Streptomyces coelicolor SCO3288 – Integral membrane protein

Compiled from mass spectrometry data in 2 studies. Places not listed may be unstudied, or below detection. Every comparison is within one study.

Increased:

41 h vs 29 h after inoculation (after vs before phosphate depletion) [mycelium of Streptomyces coelicolor M145 from batch fermentations]: quantified only in M145 41 h (n=3)

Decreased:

M1152 vs M145 at 33 h after inoculation [mycelium of Streptomyces coelicolor M1152 from batch fermentations vs mycelium of Streptomyces coelicolor M145 from batch fermentations]: quantified only in M145 33 h (n=3)
strain 2H1I vs wild type [Streptomyces coelicolor colonies grown on SFM agar]: 4-fold (n=3)
strain 8H1B vs wild type [Streptomyces coelicolor colonies grown on SFM agar]: 1.8-fold (n=3)
strain 9H1A vs wild type [Streptomyces coelicolor colonies grown on SFM agar]: 44-fold (n=3)
strain 9H1B vs wild type [Streptomyces coelicolor colonies grown on SFM agar]: 1.8-fold (n=3)